Sus scrofa microtubule associated monooxygenase, calponin and LIM domain containing 1 (MICAL1)

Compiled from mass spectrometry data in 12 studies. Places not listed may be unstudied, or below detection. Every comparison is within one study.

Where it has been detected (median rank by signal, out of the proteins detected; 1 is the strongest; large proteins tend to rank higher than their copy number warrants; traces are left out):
right atrium | rank 1000 of 5200 (1 study)
left atrium | rank 1100 of 5200 (1 study)
jejunum | rank 1100 of 3500 (1 study)
heart | rank 1000 of 2400 (1 study)
granulosa cells | rank 1400 of 3700 (2 studies, 860 to 2000)
left ventricle | rank 1900 of 5000 (1 study)
right ventricle | rank 2000 of 5000 (1 study)
pancreatic ductal organoids | rank 2800 of 8300 (1 study)
peripheral blood mononuclear cells | rank 1700 of 2800 (1 study)
duodenum | rank 1900 of 3500 (1 study)
pancreas | rank 2800 of 6900 (1 study)
lung | rank 2700 of 6100 (1 study)
lung lower lobe | rank 2100 of 3200 (1 study)
ileum | rank 2200 of 3300 (1 study)
longissimus dorsi muscle | rank 2900 of 5100 (1 study)
endometrium | rank 3200 of 5100 (1 study)

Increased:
6 months vs 0 months old, large-body Lijiang pigs, in longissimus dorsi muscle of large-body Lijiang pigs: 2.3-fold (n=3)

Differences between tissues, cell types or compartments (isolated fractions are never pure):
right atrium vs right ventricle, in heart tissue biopsies of pigs: 3-fold higher (n=3)